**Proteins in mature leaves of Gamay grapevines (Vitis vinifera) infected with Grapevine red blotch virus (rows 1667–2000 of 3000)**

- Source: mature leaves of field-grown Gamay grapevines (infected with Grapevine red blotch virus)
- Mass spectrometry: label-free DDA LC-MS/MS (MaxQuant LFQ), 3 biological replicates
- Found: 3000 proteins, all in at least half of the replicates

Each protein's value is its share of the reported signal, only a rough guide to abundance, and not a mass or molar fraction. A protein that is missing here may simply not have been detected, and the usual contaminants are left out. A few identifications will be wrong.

| rank | gene name | description | share (ppm) |
| --- | --- | --- | --- |
| 1667 | VIT_18s0001g12500 | Chloroplast thylakoid membrane | 15 |
| 1668 | VIT_11s0016g00170 | SEC7 domain-containing protein | 15 |
| 1669 | VIT_14s0108g01390 | RING-type E3 ubiquitin transferase | 15 |
| 1670 | VIT_12s0035g00320 | Uncharacterized protein | 15 |
| 1671 | VIT_16s0050g01050 | PPPDE domain-containing protein | 15 |
| 1672 | VIT_04s0008g05800 | Tudor domain-containing protein | 15 |
| 1673 | VIT_06s0004g01180 | Peroxidase | 15 |
| 1674 | VIT_11s0052g00620 | Plasma membrane ATPase | 15 |
| 1675 | VIT_08s0056g00820 | Cysteine synthase | 15 |
| 1676 | INT2 | Putative inositol transporter | 15 |
| 1677 | VITISV_021022 | Uncharacterized protein | 15 |
| 1678 | VIT_04s0008g06880 | ER membrane protein complex subunit 4 | 15 |
| 1679 | VIT_18s0001g13260 | Lon protease 2 | 15 |
| 1680 | VIT_16s0100g01210 | SIS domain-containing protein | 15 |
| 1681 | VIT_16s0022g02070 | Iron-binding zinc finger CDGSH type domain-containing protein | 15 |
| 1682 | VIT_06s0004g05030 | AAA+ ATPase domain-containing protein | 15 |
| 1683 | VIT_18s0072g01000 | Dihydrolipoamide acetyltransferase component of pyruvate dehydrogenase complex | 15 |
| 1684 | VIT_01s0127g00270 | Signal recognition particle receptor subunit beta | 15 |
| 1685 | VIT_09s0002g06550 | Signal peptidase I | 15 |
| 1686 | VIT_08s0032g00440 | t-SNARE coiled-coil homology domain-containing protein | 15 |
| 1687 | VIT_03s0091g00230 | Uncharacterized protein | 15 |
| 1688 | sdh3 | Succinate dehydrogenase subunit 3 | 15 |
| 1689 | VIT_01s0137g00180 | Very-long-chain 3-oxoacyl-CoA reductase 1 | 15 |
| 1690 | ifrl6 | Isoflavone reductase-like protein 6 | 15 |
| 1691 | VIT_04s0023g01990 | pantetheine-phosphate adenylyltransferase | 15 |
| 1692 | PDS1 | Uncharacterized protein | 15 |
| 1693 | VIT_00s0357g00020 | 3-hydroxyacyl-[acyl-carrier-protein] dehydratase | 15 |
| 1694 | VIT_02s0025g02010 | PCI domain-containing protein | 15 |
| 1695 | VIT_00s0301g00030 | Secretory carrier-associated membrane protein | 15 |
| 1696 | VIT_13s0019g00040 | Beta-hexosaminidase | 15 |
| 1697 | VIT_11s0037g00930 | GDP-L-fucose synthase | 15 |
| 1698 | VIT_09s0002g01550 | phospholipid:diacylglycerol acyltransferase | 15 |
| 1699 | VIT_07s0005g00670 | DUF538 domain-containing protein | 15 |
| 1700 | VIT_06s0004g05960 | Maternal effect embryo arrest 59 | 15 |
| 1701 | VIT_18s0001g06590 | RNA-binding protein CP33, chloroplastic | 15 |
| 1702 | VIT_08s0007g08490 | Insulin-degrading enzyme-like 1, peroxisomal | 15 |
| 1703 | VIT_02s0025g02550 | AB hydrolase-1 domain-containing protein | 15 |
| 1704 | VIT_04s0023g00820 | ER membrane protein complex subunit 10 | 15 |
| 1705 | VIT_17s0000g02520 | Uncharacterized protein | 15 |
| 1706 | VIT_11s0118g00720 | SNU114 homolog | 15 |
| 1707 | ifrl5 | Isoflavone reductase-like protein 5 | 15 |
| 1708 | VIT_07s0141g00320 | 2Fe-2S ferredoxin-type domain-containing protein | 15 |
| 1709 | VIT_06s0004g00100 | RGS1-HXK1-interacting protein 1 | 15 |
| 1710 | VIT_03s0017g01060 | Peptidylprolyl isomerase | 14 |
| 1711 | VIT_16s0098g00730 | Large ribosomal subunit protein uL6 alpha-beta domain-containing protein | 14 |
| 1712 | VIT_08s0007g03010 | AB hydrolase-1 domain-containing protein | 14 |
| 1713 | VIT_05s0102g01180 | hydroxyacylglutathione hydrolase | 14 |
| 1714 | VIT_19s0090g01820 | DUF21 domain-containing protein, chloroplastic | 14 |
| 1715 | TIP1 | Aquaporin | 14 |
| 1716 | VIT_00s0204g00170 | Light-harvesting complex-like protein 3 isotype 2, chloroplastic | 14 |
| 1717 | VIT_16s0098g01130 | DUF7725 domain-containing protein | 14 |
| 1718 | VIT_05s0062g01080 | Eukaryotic translation initiation factor 3 subunit H | 14 |
| 1719 | VIT_05s0049g01790 | Large ribosomal subunit protein uL14 | 14 |
| 1720 | VIT_09s0002g04750 | MAR-binding filament-like protein 1-1 | 14 |
| 1721 | VIT_08s0217g00030 | RanBD1 domain-containing protein | 14 |
| 1722 | VIT_09s0002g00550 | GDSL esterase/lipase 1 | 14 |
| 1723 | VIT_13s0067g01340 | Uncharacterized protein | 14 |
| 1724 | VIT_13s0067g03160 | Ubiquinol-cytochrome c reductase complex 6.7 kDa protein | 14 |
| 1725 | VIT_04s0008g02850 | Proteasome subunit beta type | 14 |
| 1726 | VIT_18s0001g03600 | Class II Histidinyl-tRNA synthetase (HisRS)-like catalytic core domain-containing protein | 14 |
| 1727 | VITISV_012544 | Glycosyltransferase | 14 |
| 1728 | VITISV_038571 | NAP1-related protein 2 | 14 |
| 1729 | VIT_07s0031g00050 | Uncharacterized protein | 14 |
| 1730 | VITISV_000290 | T-complex protein 1 subunit gamma | 14 |
| 1731 | VIT_18s0122g00190 | Uncharacterized protein | 14 |
| 1732 | VIT_02s0012g00980 | Ferredoxin | 14 |
| 1733 | VIT_06s0061g00410 | ABC transporter domain-containing protein | 14 |
| 1734 | VIT_18s0001g08840 | Serine carboxypeptidase-like 2 | 14 |
| 1735 | VIT_04s0044g01310 | NAD(P)H-quinone oxidoreductase subunit O, chloroplastic | 14 |
| 1736 | VIT_09s0002g01630 | Band 7 domain-containing protein | 14 |
| 1737 | VIT_14s0030g02220 | Sec-independent protein translocase protein TATA, chloroplastic | 14 |
| 1738 | VIT_07s0104g00200 | Uncharacterized protein | 14 |
| 1739 | TIC214 | Protein TIC 214 | 14 |
| 1740 | VIT_04s0008g05490 | L-ascorbate peroxidase | 14 |
| 1741 | VIT_11s0016g04570 | Putative inactive receptor kinase | 14 |
| 1742 | VIT_04s0008g00790 | Ribosomal eL28/Mak16 domain-containing protein | 14 |
| 1743 | VIT_15s0048g01170 | Subtilisin-like protease SBT1.1 | 14 |
| 1744 | VIT_02s0025g05140 | ATP-dependent Clp protease proteolytic subunit | 14 |
| 1745 | VIT_11s0052g00670 | HP domain-containing protein | 14 |
| 1746 | VIT_08s0032g00690 | D-lactate dehydrogenase (cytochrome) | 14 |
| 1747 | VIT_08s0040g02420 | 40S ribosomal protein S23 | 14 |
| 1748 | VIT_19s0015g01040 | Uncharacterized protein | 14 |
| 1749 | VIT_01s0011g03380 | Dihydrolipoamide acetyltransferase component of pyruvate dehydrogenase complex | 14 |
| 1750 | VIT_15s0046g02860 | Riboflavin biosynthesis protein PYRD, chloroplastic | 14 |
| 1751 | PMT5 | Polyol transporter 1 | 14 |
| 1752 | VIT_05s0077g02310 | Uncharacterized protein | 14 |
| 1753 | VIT_15s0048g02580 | Pyruvate dehydrogenase E1 component subunit alpha | 14 |
| 1754 | VIT_14s0060g02310 | Large ribosomal subunit protein eL22 | 14 |
| 1755 | VIT_02s0025g02790 | Starch synthase, chloroplastic/amyloplastic | 14 |
| 1756 | VIT_09s0002g05730 | Serine aminopeptidase S33 domain-containing protein | 14 |
| 1757 | VIT_02s0087g00490 | Methanol O-anthraniloyltransferase | 14 |
| 1758 | VIT_07s0005g01650 | Nodal modulator 1 | 14 |
| 1759 | VIT_03s0180g00260 | Enoyl reductase (ER) domain-containing protein | 14 |
| 1760 | VIT_18s0001g05530 | Annexin | 14 |
| 1761 | VITISV_019239 | ADP,ATP carrier protein | 13 |
| 1762 | VIT_01s0026g01720 | Single-stranded DNA-binding protein WHY1, chloroplastic | 13 |
| 1763 | VITISV_015339 | serine--tRNA ligase | 13 |
| 1764 | VIT_09s0070g00050 | 40S ribosomal protein S12 | 13 |
| 1765 | VIT_03s0063g00020 | Leucine-rich repeat-containing N-terminal plant-type domain-containing protein | 13 |
| 1766 | VIT_12s0028g03490 | Dihydroorotase, mitochondrial | 13 |
| 1767 | VIT_06s0004g04250 | Histone H2B | 13 |
| 1768 | VIT_02s0087g00770 | ABC transporter E family member 2 | 13 |
| 1769 | VIT_12s0057g00010 | Diacylglycerol kinase | 13 |
| 1770 | VIT_19s0027g00030 | Cytochrome P450 CYP72A219 | 13 |
| 1771 | VIT_06s0080g01230 | DnaJ protein-like | 13 |
| 1772 | VITISV_043146 | Mitoferrin | 13 |
| 1773 | VIT_13s0067g01110 | phosphoribosylanthranilate isomerase | 13 |
| 1774 | VIT_03s0063g02560 | phenylalanine--tRNA ligase | 13 |
| 1775 | VIT_19s0027g00380 | Renalase | 13 |
| 1776 | METK2 | S-adenosylmethionine synthase 2 | 13 |
| 1777 | VIT_09s0018g01600 | Nudix hydrolase domain-containing protein | 13 |
| 1778 | VIT_17s0000g01270 | Ubiquitin-like 1-activating enzyme E1A | 13 |
| 1779 | VIT_00s0267g00030 | Membrane protein of ER body-like protein | 13 |
| 1780 | VIT_15s0046g00300 | Exportin-2 | 13 |
| 1781 | VIT_00s0965g00010 | Magnesium-chelatase subunit ChlD, chloroplastic | 13 |
| 1782 | VIT_08s0007g06150 | 60S ribosomal protein L6 | 13 |
| 1783 | VIT_15s0021g02450 | Elongation factor G, mitochondrial | 13 |
| 1784 | VIT_08s0056g00010 | serine--tRNA ligase | 13 |
| 1785 | VIT_12s0028g01390 | SHSP domain-containing protein | 13 |
| 1786 | VIT_07s0005g01100 | Importin subunit alpha | 13 |
| 1787 | VIT_09s0002g04220 | Ras-related protein Rab7 | 13 |
| 1788 | VITISV_000897 | Uncharacterized protein | 13 |
| 1789 | VIT_18s0001g09040 | LIM zinc-binding domain-containing protein | 13 |
| 1790 | VITISV_030413 | Carotene epsilon-monooxygenase | 13 |
| 1791 | VIT_02s0025g03540 | Tubulin beta chain | 13 |
| 1792 | VITISV_029913 | Protein cofactor assembly of complex C subunit B CCB1, chloroplastic | 13 |
| 1793 | VIT_10s0003g05630 | Coatomer subunit epsilon | 13 |
| 1794 | VIT_04s0008g07070 | Eukaryotic translation initiation factor 3 subunit B | 13 |
| 1795 | VIT_01s0011g00680 | 40S ribosomal protein S19-3 | 13 |
| 1796 | VIT_01s0026g02680 | Photosynthetic NDH subunit of lumenal location 2, chloroplastic | 13 |
| 1797 | VIT_00s0220g00130 | Enoyl reductase (ER) domain-containing protein | 13 |
| 1798 | VIT_19s0014g00830 | non-specific serine/threonine protein kinase | 13 |
| 1799 | VITISV_020007 | ascorbate ferrireductase (transmembrane) | 13 |
| 1800 | VIT_07s0151g01060 | Chalcone isomerase domain-containing protein | 13 |
| 1801 | VIT_10s0003g00010 | S5 DRBM domain-containing protein | 13 |
| 1802 | VIT_09s0002g00390 | Translation initiation factor eIF2B subunit alpha | 13 |
| 1803 | VIT_15s0046g02050 | Uncharacterized protein | 13 |
| 1804 | VIT_13s0047g00510 | DNA gyrase subunit A, chloroplastic/mitochondrial | 13 |
| 1805 | VIT_14s0006g01080 | Protein kinase domain-containing protein | 13 |
| 1806 | VIT_04s0210g00110 | AMP-dependent synthetase/ligase domain-containing protein | 13 |
| 1807 | VIT_08s0007g07200 | Homogentisate solanesyltransferase, chloroplastic | 13 |
| 1808 | VIT_07s0104g01080 | MPN domain-containing protein | 13 |
| 1809 | VIT_11s0016g03250 | Uncharacterized protein | 13 |
| 1810 | VIT_00s0283g00020 | Ribonuclease | 13 |
| 1811 | VIT_08s0056g00030 | Nudix hydrolase domain-containing protein | 13 |
| 1812 | VIT_00s0499g00030 | Acyl-[acyl-carrier-protein] desaturase | 13 |
| 1813 | VIT_13s0064g00650 | Protein TAB2-like, chloroplastic | 13 |
| 1814 | VIT_04s0044g00550 | Carbamoyl phosphate synthase small chain, chloroplastic | 13 |
| 1815 | VITISV_040452 | SKP1-like protein | 13 |
| 1816 | VIT_05s0020g04480 | Pyruvate kinase | 13 |
| 1817 | VIT_09s0002g04830 | RanBD1 domain-containing protein | 13 |
| 1818 | VIT_06s0004g06760 | NADH:ubiquinone reductase (non-electrogenic) | 13 |
| 1819 | VIT_08s0040g03100 | glutathione transferase | 13 |
| 1820 | CHS3 | Chalcone synthase | 12 |
| 1821 | VIT_14s0068g02160 | 30S ribosomal protein S21, chloroplastic | 12 |
| 1822 | VIT_02s0025g03210 | Transmembrane protein 120-like | 12 |
| 1823 | VIT_01s0011g05650 | Fe2OG dioxygenase domain-containing protein | 12 |
| 1824 | VITISV_031633 | Ycf54-like protein | 12 |
| 1825 | VIT_07s0129g01060 | FAD dependent oxidoreductase domain-containing protein | 12 |
| 1826 | VIT_06s0004g04340 | RRM domain-containing protein | 12 |
| 1827 | VIT_06s0004g02910 | RuvB-like helicase | 12 |
| 1828 | VIT_14s0068g01950 | Large ribosomal subunit protein bL27c | 12 |
| 1829 | VIT_11s0016g02650 | 60S ribosomal protein L31 | 12 |
| 1830 | VIT_08s0007g01030 | NADP-dependent oxidoreductase domain-containing protein | 12 |
| 1831 | VITISV_032101 | DEK-C domain-containing protein | 12 |
| 1832 | VIT_12s0028g01260 | V-type proton ATPase subunit D | 12 |
| 1833 | VITISV_008490 | Reverse transcriptase domain-containing protein | 12 |
| 1834 | VITISV_012676 | NAD-dependent epimerase/dehydratase domain-containing protein | 12 |
| 1835 | VIT_07s0005g06490 | 60S ribosomal protein L13a-4 | 12 |
| 1836 | VIT_18s0089g00100 | ADP-ribosyl cyclase/cyclic ADP-ribose hydrolase | 12 |
| 1837 | VIT_06s0004g04200 | Ras-related protein RABE1c | 12 |
| 1838 | VIT_19s0177g00200 | Phytocyanin domain-containing protein | 12 |
| 1839 | VIT_02s0234g00080 | Enoyl-CoA hydratase 2, mitochondrial | 12 |
| 1840 | VIT_12s0142g00610 | Citrate synthase | 12 |
| 1841 | 26N20_110 | GOLD domain-containing protein | 12 |
| 1842 | VITISV_034639 | P-type Ca(2+) transporter | 12 |
| 1843 | VIT_01s0010g03600 | REF/SRPP-like protein | 12 |
| 1844 | VIT_18s0072g00860 | Uncharacterized protein | 12 |
| 1845 | VIT_00s0868g00010 | Glabrous enhancer-binding protein-like DBD domain-containing protein | 12 |
| 1846 | VIT_11s0065g00940 | CpSecY | 12 |
| 1847 | VIT_15s0048g00670 | Small ribosomal subunit protein uS15 N-terminal domain-containing protein | 12 |
| 1848 | VIT_04s0008g06770 | MI domain-containing protein | 12 |
| 1849 | VIT_07s0005g02020 | Uncharacterized protein | 12 |
| 1850 | VIT_14s0083g00460 | tryptophan synthase | 12 |
| 1851 | VIT_00s0612g00020 | Mitochondrial pyruvate carrier | 12 |
| 1852 | MJE1 | Methyl jasmonate esterase 1 | 12 |
| 1853 | infA | Translation initiation factor IF-1, chloroplastic | 12 |
| 1854 | VIT_18s0001g02440 | Aldehyde dehydrogenase | 12 |
| 1855 | VIT_09s0002g06390 | Peptide deformylase | 12 |
| 1856 | VIT_11s0052g00660 | Glucose-6-phosphate 1-epimerase | 12 |
| 1857 | VIT_16s0050g00090 | ascorbate ferrireductase (transmembrane) | 12 |
| 1858 | VIT_02s0154g00140 | beta-ketoacyl-[acyl-carrier-protein] synthase III | 12 |
| 1859 | VIT_07s0005g00770 | Putative GTP diphosphokinase RSH1, chloroplastic | 12 |
| 1860 | VIT_01s0011g00210 | Cytochrome b5 heme-binding domain-containing protein | 12 |
| 1861 | VIT_18s0001g10510 | Thioredoxin-like 4, chloroplastic | 12 |
| 1862 | VIT_10s0003g02650 | 60S ribosomal protein L32-1 | 12 |
| 1863 | VIT_10s0003g02050 | Cyclic phosphodiesterase | 12 |
| 1864 | VIT_01s0137g00210 | Photosystem II core complex proteins psbY, chloroplastic | 12 |
| 1865 | VIT_05s0077g01270 | Acetate/butyrate--CoA ligase AAE7, peroxisomal | 12 |
| 1866 | VIT_04s0008g05810 | NADP-dependent glyceraldehyde-3-phosphate dehydrogenase | 12 |
| 1867 | VITISV_037281 | Haloacid dehalogenase-like hydrolase domain-containing protein Sgpp | 12 |
| 1868 | VIT_18s0001g06520 | isoamylase | 12 |
| 1869 | VIT_07s0031g02220 | Uncharacterized protein | 12 |
| 1870 | VITISV_035626 | EKC/KEOPS complex subunit Tprkb | 12 |
| 1871 | VIT_07s0129g00620 | Metal transporter Nramp3 | 12 |
| 1872 | VITISV_005973 | phosphomevalonate kinase | 12 |
| 1873 | VIT_01s0011g03200 | GDT1 family protein | 12 |
| 1874 | VIT_19s0014g01550 | MORF/ORRM1/DAG-like MORF domain-containing protein | 12 |
| 1875 | VIT_01s0026g02410 | 60S ribosomal protein L34 | 12 |
| 1876 | VIT_17s0000g08930 | WD40 repeat-containing protein SMU1 | 12 |
| 1877 | VITISV_039944 | Transmembrane protein | 12 |
| 1878 | GT3 | Glycosyltransferase | 12 |
| 1879 | VIT_04s0023g01400 | Protein phosphatase | 12 |
| 1880 | VITISV_004513 | Coatomer subunit beta | 12 |
| 1881 | VIT_01s0011g01820 | KOW domain-containing protein | 12 |
| 1882 | GSVIVT00014605001 | Major facilitator superfamily (MFS) profile domain-containing protein | 11 |
| 1883 | VIT_08s0007g05600 | Pyrroline-5-carboxylate reductase | 11 |
| 1884 | VIT_14s0108g00080 | V-type proton ATPase subunit | 11 |
| 1885 | VIT_07s0151g00870 | PHD-type domain-containing protein | 11 |
| 1886 | VIT_16s0098g01900 | Pectinesterase | 11 |
| 1887 | VIT_02s0025g04560 | Amine oxidase | 11 |
| 1888 | VIT_13s0067g02260 | Uncharacterized protein | 11 |
| 1889 | VIT_05s0062g00120 | 40S ribosomal protein S8 | 11 |
| 1890 | VIT_02s0025g03410 | UDP-N-acetylmuramoyl-L-alanyl-D-glutamate--2,6-diaminopimelate ligase MurE homolog, chloroplastic | 11 |
| 1891 | VIT_19s0015g00140 | Small ribosomal subunit protein uS10c | 11 |
| 1892 | VIT_00s0880g00020 | Eukaryotic translation initiation factor 3 subunit D | 11 |
| 1893 | VIT_18s0001g04190 | GrpE protein homolog | 11 |
| 1894 | VITISV_002672 | Phospho-2-dehydro-3-deoxyheptonate aldolase | 11 |
| 1895 | VIT_14s0006g03060 | 30S ribosomal protein 3, chloroplastic | 11 |
| 1896 | VIT_04s0008g03750 | Eukaryotic translation initiation factor 3 subunit L | 11 |
| 1897 | atp4 | ATPase subunit 4 | 11 |
| 1898 | Oxc | 2-hydroxyacyl-CoA lyase | 11 |
| 1899 | VIT_03s0038g02070 | AIG1-type G domain-containing protein | 11 |
| 1900 | VIT_02s0025g01570 | Dynamin-related protein 5A | 11 |
| 1901 | VIT_11s0016g00780 | DUF985 domain-containing protein | 11 |
| 1902 | VIT_00s1569g00010 | Uncharacterized protein | 11 |
| 1903 | VIT_15s0048g00910 | DUF1499 domain-containing protein | 11 |
| 1904 | VIT_09s0002g04170 | Malonate--CoA ligase | 11 |
| 1905 | VIT_10s0042g00150 | Prefoldin subunit 5 | 11 |
| 1906 | VIT_08s0058g00140 | Ammonium transporter | 11 |
| 1907 | VIT_11s0016g05100 | DNA/RNA-binding protein Alba-like domain-containing protein | 11 |
| 1908 | VIT_01s0011g01520 | 2,4-dienoyl-CoA reductase [(3E)-enoyl-CoA-producing] | 11 |
| 1909 | VIT_05s0094g00800 | U5 small nuclear ribonucleoprotein 40 kDa protein | 11 |
| 1910 | VIT_03s0088g00570 | Nitrogen regulatory protein P-II-like | 11 |
| 1911 | VIT_10s0092g00090 | ribose-5-phosphate isomerase | 11 |
| 1912 | VIT_12s0034g00130 | Glycosyltransferase | 11 |
| 1913 | VIT_14s0108g00460 | Uncharacterized protein | 11 |
| 1914 | VIT_09s0018g01890 | Uncharacterized protein | 11 |
| 1915 | VIT_07s0005g02120 | Coenzyme Q-binding protein COQ10 START domain-containing protein | 11 |
| 1916 | VIT_04s0008g01690 | Nitrilase/cyanide hydratase and apolipoprotein N-acyltransferase family protein | 11 |
| 1917 | rps15 | Small ribosomal subunit protein uS15c | 11 |
| 1918 | VITISV_004804 | Transmembrane 9 superfamily member | 11 |
| 1919 | LIP1 | Lipoyl synthase, mitochondrial | 11 |
| 1920 | VIT_03s0063g00130 | 40S ribosomal protein S16 | 11 |
| 1921 | VIT_04s0023g03020 | Serine protease EDA2 | 11 |
| 1922 | VIT_11s0052g00500 | Glutaredoxin domain-containing protein | 11 |
| 1923 | VITISV_035662 | Enoyl reductase (ER) domain-containing protein | 11 |
| 1924 | VIT_18s0001g10520 | Non-specific lipid-transfer protein-like 1 | 11 |
| 1925 | VIT_18s0001g04930 | STAS domain-containing protein | 11 |
| 1926 | VIT_14s0006g01660 | pyridoxal kinase | 11 |
| 1927 | VIT_03s0017g02360 | ABC1-like kinase | 11 |
| 1928 | VIT_19s0015g01400 | DNA damage-inducible protein 1 | 11 |
| 1929 | VIT_05s0077g01040 | Peptidyl-prolyl cis-trans isomerase | 11 |
| 1930 | VIT_18s0001g06250 | Phospho-2-dehydro-3-deoxyheptonate aldolase | 11 |
| 1931 | VIT_07s0005g00030 | glutathione transferase | 11 |
| 1932 | VIT_13s0067g03530 | CN hydrolase domain-containing protein | 11 |
| 1933 | VIT_12s0059g01310 | Small ubiquitin-related modifier | 11 |
| 1934 | VIT_12s0028g00830 | PH domain-containing protein | 11 |
| 1935 | ADH2 | Uncharacterized protein | 11 |
| 1936 | VIT_18s0001g07450 | J domain-containing protein | 11 |
| 1937 | VITISV_000390 | Uncharacterized protein | 11 |
| 1938 | VIT_09s0018g01280 | Uncharacterized protein | 11 |
| 1939 | VIT_18s0001g01640 | UTP-monosaccharide-1-phosphate uridylyltransferase | 11 |
| 1940 | VIT_16s0050g00930 | Uncharacterized protein | 11 |
| 1941 | VIT_11s0016g02200 | Beta-galactosidase | 11 |
| 1942 | VIT_17s0000g08520 | Pantothenate kinase 2 | 11 |
| 1943 | VIT_04s0043g00570 | TOG domain-containing protein | 11 |
| 1944 | VIT_06s0004g08260 | Uncharacterized protein | 11 |
| 1945 | VIT_06s0004g00500 | TOG domain-containing protein | 11 |
| 1946 | VIT_18s0001g03230 | N-acyl-L-amino-acid amidohydrolase | 11 |
| 1947 | VIT_00s0252g00030 | Protein fatty acid export 1, chloroplastic | 11 |
| 1948 | VIT_02s0025g04050 | UBX domain-containing protein | 10 |
| 1949 | VIT_03s0063g00830 | Alpha/beta hydrolase fold-3 domain-containing protein | 10 |
| 1950 | VIT_05s0049g00010 | Cellulose synthase-like protein G2 | 10 |
| 1951 | VIT_17s0000g09230 | Plant intracellular Ras-group-related LRR protein 9 | 10 |
| 1952 | VIT_04s0008g05650 | Vesicle-associated membrane protein 711 | 10 |
| 1953 | VIT_08s0007g05490 | Pyruvate kinase | 10 |
| 1954 | VIT_18s0001g06850 | Peroxidase | 10 |
| 1955 | VIT_19s0085g01160 | Membrane protein YuiD | 10 |
| 1956 | Pi2 | Putative inorganic phosphate transporter 1-7 | 10 |
| 1957 | VIT_07s0005g01790 | Long-chain-fatty-acid--CoA ligase | 10 |
| 1958 | VIT_18s0122g00700 | AT-hook motif nuclear-localized protein | 10 |
| 1959 | VIT_12s0028g02660 | Acyl-coenzyme A oxidase | 10 |
| 1960 | VIT_17s0000g03820 | Uncharacterized protein | 10 |
| 1961 | VIT_02s0025g04580 | 3-hydroxy-3-methylglutaryl coenzyme A synthase | 10 |
| 1962 | VIT_05s0020g04210 | sulfate adenylyltransferase | 10 |
| 1963 | VIT_07s0005g04900 | Protein LOW PSII ACCUMULATION 1, chloroplastic | 10 |
| 1964 | VIT_15s0107g00310 | EF-hand domain-containing protein | 10 |
| 1965 | VIT_03s0038g03970 | Uncharacterized protein | 10 |
| 1966 | VIT_04s0023g02810 | Aldehyde dehydrogenase | 10 |
| 1967 | VIT_19s0014g05110 | DUF1995 domain-containing protein | 10 |
| 1968 | VIT_11s0016g02450 | serine O-acetyltransferase | 10 |
| 1969 | VIT_16s0039g00920 | Cytochrome P450 89A2 | 10 |
| 1970 | VIT_06s0080g01100 | Protein FAM210B, mitochondrial | 10 |
| 1971 | VIT_03s0038g00720 | NADH dehydrogenase [ubiquinone] 1 beta subcomplex subunit 9 | 10 |
| 1972 | VIT_06s0004g05900 | phosphopyruvate hydratase | 10 |
| 1973 | VIT_07s0031g01970 | PCI domain-containing protein | 10 |
| 1974 | VIT_16s0039g00520 | DNA-binding protein SMUBP-2 | 10 |
| 1975 | VITISV_017316 | ATP citrate synthase | 10 |
| 1976 | VIT_00s0184g00110 | DOMON domain-containing protein | 10 |
| 1977 | VIT_01s0026g02250 | Haloacid dehalogenase-like hydrolase domain-containing protein 3 | 10 |
| 1978 | VIT_14s0060g01930 | Large ribosomal subunit protein uL15/eL18 domain-containing protein | 10 |
| 1979 | VGT1 | Major facilitator superfamily (MFS) profile domain-containing protein | 10 |
| 1980 | VIT_01s0127g00440 | ADP-ribosylation factor | 10 |
| 1981 | VIT_07s0005g00260 | ABC-type xenobiotic transporter | 10 |
| 1982 | VIT_17s0000g04630 | phenylalanine--tRNA ligase | 10 |
| 1983 | VIT_18s0001g05440 | Methyltransferase type 11 domain-containing protein | 10 |
| 1984 | VIT_13s0067g00210 | Import inner membrane translocase subunit | 9.9 |
| 1985 | VIT_04s0023g00720 | Uncharacterized protein | 9.9 |
| 1986 | VIT_11s0016g02950 | Profilin | 9.9 |
| 1987 | VIT_17s0053g00140 | dolichyl-diphosphooligosaccharide--protein glycotransferase | 9.9 |
| 1988 | VITISV_005967 | Methyltransferase type 11 domain-containing protein | 9.9 |
| 1989 | VIT_11s0016g02060 | DNA repair protein recA-like 3, mitochondrial | 9.9 |
| 1990 | VIT_14s0060g02270 | TCTP domain-containing protein | 9.9 |
| 1991 | VIT_07s0005g02620 | proline--tRNA ligase | 9.9 |
| 1992 | VIT_08s0056g00580 | N-acetyltransferase domain-containing protein | 9.9 |
| 1993 | VIT_14s0030g00030 | Glutathione synthetase | 9.9 |
| 1994 | VIT_04s0044g00110 | HMG box domain-containing protein | 9.9 |
| 1995 | OPR3 | 12-oxophytodienoate reductase 3 protein | 9.8 |
| 1996 | VIT_01s0011g03120 | Metallo-beta-lactamase domain-containing protein | 9.8 |
| 1997 | VIT_09s0002g02410 | RNA-binding protein with multiple splicing 2 | 9.8 |
| 1998 | VIT_00s0220g00070 | Beta-glucosidase | 9.8 |
| 1999 | VIT_14s0060g02410 | ACB domain-containing protein | 9.8 |
| 2000 | VIT_11s0103g00400 | Factor of DNA methylation 1 | 9.8 |